Title: Arabidopsis thaliana HIRA – Protein HIRA [Q9LXN4]

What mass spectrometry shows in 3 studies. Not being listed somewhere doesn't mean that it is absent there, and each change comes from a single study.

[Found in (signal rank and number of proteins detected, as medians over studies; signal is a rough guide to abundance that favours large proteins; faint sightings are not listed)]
seedling | #4000 of 5800 (1 study)

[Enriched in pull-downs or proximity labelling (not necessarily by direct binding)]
pull-downs from young inflorescences of Arabidopsis thaliana Col-0 plants; ASF1B pull-down vs Col-0 control: quantified only in ASF1B bait (n=3)
GFP-trap pull-downs from nuclei of Arabidopsis thaliana shoot tissue; CHR4 pull-down vs YFP alone: 8× (n=3)